# Proteome of mouse striatum micro-punches from Fto floxed and D2 neuron-specific Fto knockout mice (rows 1–360 of 4688)

Tissue punches were taken from the striatum of adult mice, either carrying floxed Fto alleles or lacking Fto specifically in D2 dopamine receptor-expressing medium spiny neurons, with deletion driven by Cre expressed from the adenosine A2a receptor promoter. FTO is an RNA demethylase that removes N6-methyladenosine from mRNA, and variants in the human gene are linked to obesity and to altered dopaminergic circuit function. Both genotypes are combined here to describe what striatal tissue contains.

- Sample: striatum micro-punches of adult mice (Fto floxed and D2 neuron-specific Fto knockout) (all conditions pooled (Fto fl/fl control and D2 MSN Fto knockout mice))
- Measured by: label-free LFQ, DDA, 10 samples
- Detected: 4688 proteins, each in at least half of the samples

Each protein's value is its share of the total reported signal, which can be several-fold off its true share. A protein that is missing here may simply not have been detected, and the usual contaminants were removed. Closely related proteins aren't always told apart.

| rank | gene | share (%) | detected in |
| --- | --- | --- | --- |
| 1 | Atp1a3 | 1.6 | 10/10 |
| 2 | Actg1 | 1.3 | 10/10 |
| 3 | Sptan1 | 1.2 | 10/10 |
| 4 | Sptbn1 | 0.93 | 10/10 |
| 5 | Atp5f1a | 0.9 | 10/10 |
| 6 | Eno1 | 0.87 | 10/10 |
| 7 | Mbp | 0.85 | 10/10 |
| 8 | Hspa8 | 0.84 | 10/10 |
| 9 | Tuba1a/Tuba3a | 0.83 | 10/10 |
| 10 | Dpysl2 | 0.83 | 10/10 |
| 11 | Tubb4b | 0.81 | 10/10 |
| 12 | Ywhaz | 0.78 | 10/10 |
| 13 | Pkm | 0.78 | 10/10 |
| 14 | Gapdh | 0.77 | 10/10 |
| 15 | Atp5f1b | 0.75 | 10/10 |
| 16 | Cnp | 0.67 | 10/10 |
| 17 | Aldoa | 0.63 | 10/10 |
| 18 | Plp1 | 0.58 | 10/10 |
| 19 | Mdh2 | 0.58 | 10/10 |
| 20 | Ywhae | 0.57 | 10/10 |
| 21 | Nsf | 0.55 | 10/10 |
| 22 | Syn1 | 0.55 | 10/10 |
| 23 | Aco2 | 0.55 | 10/10 |
| 24 | Hbb-b1 | 0.53 | 10/10 |
| 25 | Map6 | 0.52 | 10/10 |
| 26 | Map2 | 0.52 | 10/10 |
| 27 | Stxbp1 | 0.48 | 10/10 |
| 28 | Basp1 | 0.48 | 10/10 |
| 29 | Cltc | 0.47 | 10/10 |
| 30 | Eno2 | 0.47 | 10/10 |
| 31 | Atp1b1 | 0.46 | 10/10 |
| 32 | Pgk1 | 0.45 | 10/10 |
| 33 | Hsp90aa1 | 0.45 | 10/10 |
| 34 | Ckb | 0.45 | 10/10 |
| 35 | Hspd1 | 0.43 | 10/10 |
| 36 | Nefm | 0.43 | 10/10 |
| 37 | Vdac1 | 0.43 | 10/10 |
| 38 | Slc25a4 | 0.41 | 10/10 |
| 39 | Got2 | 0.41 | 10/10 |
| 40 | Dync1h1 | 0.38 | 10/10 |
| 41 | Ank2 | 0.37 | 10/10 |
| 42 | Ppp3ca | 0.37 | 10/10 |
| 43 | Snca | 0.35 | 10/10 |
| 44 | Mdh1 | 0.35 | 10/10 |
| 45 | Ldhb | 0.35 | 10/10 |
| 46 | Nefl | 0.35 | 10/10 |
| 47 | Map1a | 0.34 | 10/10 |
| 48 | Gnao1 | 0.34 | 10/10 |
| 49 | Hk1 | 0.34 | 10/10 |
| 50 | Map1b | 0.33 | 10/10 |
| 51 | Syn2 | 0.33 | 10/10 |
| 52 | Stx1b | 0.33 | 10/10 |
| 53 | Got1 | 0.33 | 10/10 |
| 54 | Tpi1 | 0.31 | 10/10 |
| 55 | Tubb2a | 0.31 | 10/10 |
| 56 | Dnm1 | 0.31 | 10/10 |
| 57 | Ap2b1 | 0.3 | 10/10 |
| 58 | Atp1a1 | 0.3 | 10/10 |
| 59 | Ywhag | 0.3 | 10/10 |
| 60 | Cfl1 | 0.3 | 10/10 |
| 61 | Uchl1 | 0.29 | 10/10 |
| 62 | Gap43 | 0.28 | 10/10 |
| 63 | Camk2a | 0.28 | 10/10 |
| 64 | Ina | 0.28 | 10/10 |
| 65 | Gpi | 0.27 | 10/10 |
| 66 | Camk2b | 0.27 | 10/10 |
| 67 | Ncam1 | 0.27 | 10/10 |
| 68 | Uqcrc2 | 0.25 | 10/10 |
| 69 | Atp6v1a | 0.25 | 10/10 |
| 70 | Snap25 | 0.25 | 10/10 |
| 71 | Sptbn2 | 0.25 | 10/10 |
| 72 | Gdi1 | 0.24 | 10/10 |
| 73 | Hba | 0.24 | 10/10 |
| 74 | Bsn | 0.23 | 10/10 |
| 75 | Cntn1 | 0.23 | 10/10 |
| 76 | Septin11 | 0.23 | 10/10 |
| 77 | Immt | 0.23 | 10/10 |
| 78 | Ppia | 0.22 | 10/10 |
| 79 | Atp2b1 | 0.22 | 10/10 |
| 80 | Slc1a2 | 0.22 | 10/10 |
| 81 | Hsp90ab1 | 0.22 | 10/10 |
| 82 | Atp6v1b2 | 0.22 | 10/10 |
| 83 | Mapt | 0.22 | 10/10 |
| 84 | Glud1 | 0.22 | 10/10 |
| 85 | H2bc4/H2bc9/H2bc18/… | 0.21 | 10/10 |
| 86 | Akap5 | 0.21 | 10/10 |
| 87 | Plec | 0.21 | 10/10 |
| 88 | Uba52/Rps27a/Ubb/… | 0.21 | 10/10 |
| 89 | Uba1 | 0.21 | 10/10 |
| 90 | Syt1 | 0.21 | 10/10 |
| 91 | Ldha | 0.2 | 10/10 |
| 92 | Aldoc | 0.2 | 10/10 |
| 93 | Atp2b2 | 0.2 | 10/10 |
| 94 | Eef1a1 | 0.2 | 10/10 |
| 95 | Myh10 | 0.2 | 10/10 |
| 96 | Acat1 | 0.2 | 10/10 |
| 97 | Tkt | 0.19 | 10/10 |
| 98 | Gnb2 | 0.19 | 10/10 |
| 99 | Sh3gl2 | 0.19 | 10/10 |
| 100 | Crym | 0.19 | 10/10 |
| 101 | Cs | 0.19 | 10/10 |
| 102 | Ywhah | 0.18 | 10/10 |
| 103 | Pdhb | 0.18 | 10/10 |
| 104 | Rtn1 | 0.18 | 10/10 |
| 105 | Ndufs1 | 0.18 | 10/10 |
| 106 | Pacsin1 | 0.18 | 10/10 |
| 107 | Synj1 | 0.18 | 10/10 |
| 108 | Atp1a2 | 0.18 | 10/10 |
| 109 | Ap2a1 | 0.17 | 10/10 |
| 110 | Dlat | 0.17 | 10/10 |
| 111 | Ywhab | 0.17 | 10/10 |
| 112 | H1-2 | 0.17 | 10/10 |
| 113 | Hspa9 | 0.17 | 10/10 |
| 114 | Marcks | 0.17 | 10/10 |
| 115 | Septin5 | 0.17 | 10/10 |
| 116 | Vdac2 | 0.17 | 10/10 |
| 117 | Hspa4 | 0.17 | 10/10 |
| 118 | Crmp1 | 0.16 | 10/10 |
| 119 | Slc25a3 | 0.16 | 10/10 |
| 120 | Epb41l3 | 0.16 | 10/10 |
| 121 | Sod1 | 0.16 | 10/10 |
| 122 | Ap2a2 | 0.16 | 10/10 |
| 123 | Sucla2 | 0.16 | 10/10 |
| 124 | Septin7 | 0.16 | 10/10 |
| 125 | Afdn | 0.16 | 10/10 |
| 126 | Slc25a12 | 0.16 | 10/10 |
| 127 | Actn1 | 0.16 | 10/10 |
| 128 | Ywhaq | 0.15 | 10/10 |
| 129 | Snap91 | 0.15 | 10/10 |
| 130 | Nme2 | 0.15 | 10/10 |
| 131 | Ckmt1 | 0.15 | 10/10 |
| 132 | Atp5po | 0.15 | 10/10 |
| 133 | Myo5a | 0.15 | 10/10 |
| 134 | Uqcrc1 | 0.15 | 10/10 |
| 135 | Cap1 | 0.15 | 10/10 |
| 136 | Pgam1 | 0.15 | 10/10 |
| 137 | Ppp2r1a | 0.14 | 10/10 |
| 138 | Vcp | 0.14 | 10/10 |
| 139 | Thy1 | 0.14 | 10/10 |
| 140 | Vamp2 | 0.14 | 10/10 |
| 141 | Napb | 0.14 | 10/10 |
| 142 | Atp6v1e1 | 0.14 | 10/10 |
| 143 | Atp5f1c | 0.14 | 10/10 |
| 144 | Glul | 0.14 | 10/10 |
| 145 | Tubb3 | 0.14 | 10/10 |
| 146 | Atp5pd | 0.14 | 10/10 |
| 147 | H2aj/H2ac12/H2ac15/… | 0.14 | 10/10 |
| 148 | Cox5b | 0.14 | 10/10 |
| 149 | Pclo | 0.14 | 10/10 |
| 150 | Prdx6 | 0.14 | 10/10 |
| 151 | Prdx5 | 0.14 | 10/10 |
| 152 | Tubb5 | 0.14 | 10/10 |
| 153 | Tnr | 0.13 | 10/10 |
| 154 | Prdx1 | 0.13 | 10/10 |
| 155 | Rab3a | 0.13 | 10/10 |
| 156 | Arhgdia | 0.13 | 10/10 |
| 157 | Rtn4 | 0.13 | 10/10 |
| 158 | Pcp4 | 0.13 | 10/10 |
| 159 | Palm | 0.13 | 10/10 |
| 160 | Pdha1 | 0.13 | 10/10 |
| 161 | Atp2a2 | 0.13 | 10/10 |
| 162 | Ppp1r1b | 0.13 | 10/10 |
| 163 | Hspa5 | 0.13 | 10/10 |
| 164 | Tpm3 | 0.13 | 10/10 |
| 165 | Ndrg2 | 0.13 | 10/10 |
| 166 | Idh3b | 0.13 | 10/10 |
| 167 | Tomm70 | 0.13 | 10/10 |
| 168 | Tuba4a | 0.12 | 10/10 |
| 169 | Alb | 0.12 | 10/10 |
| 170 | Syp | 0.12 | 10/10 |
| 171 | Stip1 | 0.12 | 10/10 |
| 172 | Ap2m1 | 0.12 | 10/10 |
| 173 | Atp6v0a1 | 0.12 | 10/10 |
| 174 | Gstp1/Gstp2 | 0.12 | 10/10 |
| 175 | Tubb4a | 0.12 | 10/10 |
| 176 | Sfxn3 | 0.12 | 10/10 |
| 177 | Plcb1 | 0.12 | 10/10 |
| 178 | Atp6v1g2 | 0.12 | 10/10 |
| 179 | Sncb | 0.12 | 10/10 |
| 180 | Sdha | 0.12 | 10/10 |
| 181 | Epb41l1 | 0.12 | 10/10 |
| 182 | Pebp1 | 0.11 | 10/10 |
| 183 | Cse1l | 0.11 | 10/10 |
| 184 | H4c1 | 0.11 | 10/10 |
| 185 | Arf1/Arf3 | 0.11 | 10/10 |
| 186 | Pcsk1n | 0.11 | 10/10 |
| 187 | Prdx2 | 0.11 | 10/10 |
| 188 | Gnb1 | 0.11 | 10/10 |
| 189 | Septin3 | 0.11 | 10/10 |
| 190 | Slc25a5 | 0.11 | 10/10 |
| 191 | Sod2 | 0.11 | 10/10 |
| 192 | Aak1 | 0.11 | 10/10 |
| 193 | Oxct1 | 0.11 | 10/10 |
| 194 | Abat | 0.11 | 10/10 |
| 195 | Idh3a | 0.11 | 10/10 |
| 196 | Baiap2 | 0.11 | 10/10 |
| 197 | Hnrnpk | 0.11 | 10/10 |
| 198 | Tufm | 0.11 | 10/10 |
| 199 | Gpm6a | 0.11 | 10/10 |
| 200 | Oxr1 | 0.11 | 10/10 |
| 201 | Syngap1 | 0.11 | 10/10 |
| 202 | Dpysl5 | 0.11 | 10/10 |
| 203 | Phgdh | 0.11 | 10/10 |
| 204 | Vsnl1 | 0.11 | 10/10 |
| 205 | Cox4i1 | 0.1 | 10/10 |
| 206 | Hspa12a | 0.1 | 10/10 |
| 207 | Vdac3 | 0.1 | 10/10 |
| 208 | H3c2/H3-3a/H3c1/… | 0.1 | 10/10 |
| 209 | Npepps | 0.1 | 10/10 |
| 210 | Fh | 0.1 | 10/10 |
| 211 | Tagln3 | 0.1 | 10/10 |
| 212 | Hnrnpa2b1 | 0.1 | 10/10 |
| 213 | Nefh | 0.1 | 10/10 |
| 214 | Mog | 0.098 | 10/10 |
| 215 | Sirt2 | 0.098 | 10/10 |
| 216 | Map2k1 | 0.097 | 10/10 |
| 217 | Aldh5a1 | 0.097 | 10/10 |
| 218 | Dmxl2 | 0.097 | 10/10 |
| 219 | Rap1gds1 | 0.097 | 10/10 |
| 220 | Mapk1 | 0.096 | 10/10 |
| 221 | Cand1 | 0.096 | 10/10 |
| 222 | Add1 | 0.096 | 10/10 |
| 223 | Gstm1 | 0.095 | 10/10 |
| 224 | Atp6v1c1 | 0.095 | 10/10 |
| 225 | Srcin1 | 0.094 | 10/10 |
| 226 | Hsph1 | 0.094 | 10/10 |
| 227 | Pygb | 0.094 | 10/10 |
| 228 | Pdia3 | 0.093 | 10/10 |
| 229 | Stx1a | 0.093 | 10/10 |
| 230 | Fasn | 0.093 | 10/10 |
| 231 | Bin1 | 0.093 | 10/10 |
| 232 | Tppp | 0.092 | 10/10 |
| 233 | Hspe1 | 0.092 | 10/10 |
| 234 | Amph | 0.092 | 10/10 |
| 235 | Dld | 0.092 | 10/10 |
| 236 | Cadps | 0.092 | 10/10 |
| 237 | Qdpr | 0.091 | 10/10 |
| 238 | Actn2 | 0.09 | 10/10 |
| 239 | Igsf8 | 0.09 | 10/10 |
| 240 | Opa1 | 0.09 | 10/10 |
| 241 | Atp5f1d | 0.09 | 10/10 |
| 242 | Tln2 | 0.09 | 10/10 |
| 243 | Macf1 | 0.089 | 10/10 |
| 244 | Gda | 0.089 | 10/10 |
| 245 | Pfkm | 0.089 | 10/10 |
| 246 | Cox5a | 0.088 | 10/10 |
| 247 | Atp6v0d1 | 0.088 | 10/10 |
| 248 | Ppp3r1 | 0.088 | 10/10 |
| 249 | Usp5 | 0.087 | 10/10 |
| 250 | Ogdh | 0.087 | 10/10 |
| 251 | Napg | 0.086 | 10/10 |
| 252 | Ddah1 | 0.086 | 10/10 |
| 253 | Cct8 | 0.085 | 10/10 |
| 254 | Prkar2b | 0.085 | 10/10 |
| 255 | Cct2 | 0.085 | 10/10 |
| 256 | Nptn | 0.084 | 10/10 |
| 257 | Cox6c | 0.084 | 10/10 |
| 258 | Slc1a3 | 0.084 | 10/10 |
| 259 | Cracdl | 0.083 | 10/10 |
| 260 | Dlst | 0.083 | 10/10 |
| 261 | Atp6v1h | 0.083 | 10/10 |
| 262 | Adcy5 | 0.083 | 10/10 |
| 263 | Slc3a2 | 0.083 | 10/10 |
| 264 | Eef2 | 0.082 | 10/10 |
| 265 | Calb1 | 0.082 | 10/10 |
| 266 | Acly | 0.082 | 10/10 |
| 267 | Atp5mg | 0.082 | 10/10 |
| 268 | Phb2 | 0.081 | 10/10 |
| 269 | Rac1/Rac2 | 0.08 | 10/10 |
| 270 | Dlg4 | 0.08 | 10/10 |
| 271 | Cyfip2 | 0.08 | 10/10 |
| 272 | Map4 | 0.079 | 10/10 |
| 273 | Dnm1l | 0.079 | 10/10 |
| 274 | Cbr1 | 0.079 | 10/10 |
| 275 | Park7 | 0.078 | 10/10 |
| 276 | Atp5pb | 0.078 | 10/10 |
| 277 | Nfasc | 0.078 | 10/10 |
| 278 | Atp1b2 | 0.078 | 10/10 |
| 279 | Phf24 | 0.078 | 10/10 |
| 280 | Ap3b2 | 0.077 | 10/10 |
| 281 | Atp5me | 0.077 | 10/10 |
| 282 | Pgm1 | 0.077 | 10/10 |
| 283 | Rtn3 | 0.077 | 10/10 |
| 284 | Impa1 | 0.076 | 10/10 |
| 285 | Hspa4l | 0.075 | 10/10 |
| 286 | Ndufa10 | 0.075 | 10/10 |
| 287 | Camkv | 0.075 | 10/10 |
| 288 | Scamp1 | 0.074 | 10/10 |
| 289 | Pc | 0.074 | 10/10 |
| 290 | Synpo | 0.073 | 10/10 |
| 291 | Phb1 | 0.073 | 10/10 |
| 292 | Ube2n | 0.072 | 10/10 |
| 293 | Rab3c | 0.072 | 10/10 |
| 294 | Ptprz1 | 0.072 | 10/10 |
| 295 | Add2 | 0.072 | 10/10 |
| 296 | Txn | 0.071 | 10/10 |
| 297 | Rph3a | 0.071 | 10/10 |
| 298 | Ank3 | 0.071 | 10/10 |
| 299 | Dctn1 | 0.07 | 10/10 |
| 300 | Hsp90b1 | 0.07 | 10/10 |
| 301 | Slc6a11 | 0.07 | 10/10 |
| 302 | Ncdn | 0.07 | 10/10 |
| 303 | Sv2a | 0.069 | 10/10 |
| 304 | Gpm6b | 0.069 | 10/10 |
| 305 | Slc25a11 | 0.069 | 10/10 |
| 306 | Pdxk | 0.069 | 10/10 |
| 307 | Fabp3 | 0.068 | 10/10 |
| 308 | Pde2a | 0.068 | 10/10 |
| 309 | Tcp1 | 0.068 | 10/10 |
| 310 | Pfn2 | 0.067 | 10/10 |
| 311 | Atp2b3 | 0.067 | 10/10 |
| 312 | Shank3 | 0.067 | 9/10 |
| 313 | Sirpa | 0.066 | 10/10 |
| 314 | Cplx2 | 0.066 | 10/10 |
| 315 | Rab6b | 0.066 | 10/10 |
| 316 | Dbn1 | 0.066 | 10/10 |
| 317 | Taldo1 | 0.066 | 10/10 |
| 318 | Septin6 | 0.066 | 10/10 |
| 319 | Cct6a | 0.066 | 9/10 |
| 320 | Prkcb | 0.065 | 10/10 |
| 321 | Pafah1b1 | 0.065 | 10/10 |
| 322 | Dpysl3 | 0.065 | 10/10 |
| 323 | Slc25a22 | 0.065 | 10/10 |
| 324 | Caskin1 | 0.064 | 10/10 |
| 325 | Fkbp1a | 0.064 | 10/10 |
| 326 | Etfa | 0.063 | 10/10 |
| 327 | Pde1b | 0.063 | 10/10 |
| 328 | Kif21a | 0.063 | 10/10 |
| 329 | Akr1b1 | 0.062 | 10/10 |
| 330 | Nsfl1c | 0.062 | 10/10 |
| 331 | Mapre3 | 0.062 | 10/10 |
| 332 | Hnrnpa3 | 0.062 | 10/10 |
| 333 | Coro1a | 0.061 | 10/10 |
| 334 | Uqcrfs1 | 0.061 | 10/10 |
| 335 | Pfkp | 0.061 | 10/10 |
| 336 | Dlg2 | 0.061 | 10/10 |
| 337 | Skp1 | 0.061 | 10/10 |
| 338 | Letm1 | 0.061 | 10/10 |
| 339 | Cldn11 | 0.06 | 10/10 |
| 340 | Dnajc5 | 0.06 | 10/10 |
| 341 | Gpd2 | 0.06 | 10/10 |
| 342 | Prkcg | 0.06 | 10/10 |
| 343 | Wdr1 | 0.06 | 10/10 |
| 344 | Hnrnpl | 0.06 | 10/10 |
| 345 | Suclg1 | 0.06 | 9/10 |
| 346 | Ca2 | 0.059 | 10/10 |
| 347 | Cltb | 0.059 | 10/10 |
| 348 | Capzb | 0.058 | 10/10 |
| 349 | Dctn2 | 0.058 | 10/10 |
| 350 | Kpnb1 | 0.058 | 10/10 |
| 351 | Atp5pf | 0.058 | 10/10 |
| 352 | Ap1b1 | 0.058 | 10/10 |
| 353 | Apoe | 0.058 | 10/10 |
| 354 | Dpp6 | 0.057 | 10/10 |
| 355 | Fscn1 | 0.057 | 10/10 |
| 356 | Phactr1 | 0.056 | 10/10 |
| 357 | Slc12a5 | 0.056 | 10/10 |
| 358 | Cct4 | 0.056 | 9/10 |
| 359 | Cycs | 0.056 | 10/10 |
| 360 | Actc1/Acta2/Acta1/… | 0.056 | 10/10 |

The most abundant proteins are typical of neural tissue: the neuron-specific sodium pump subunit Atp1a3, spectrins, tubulins and actin, glycolytic and mitochondrial energy enzymes, and synaptic proteins such as synapsin-1, Stxbp1 and Nsf. Myelin proteins (Mbp, Plp1, Cnp) also rank high, consistent with the myelinated fibre bundles that run through the striatum. Hemoglobin beta reflects blood retained in the dissected tissue.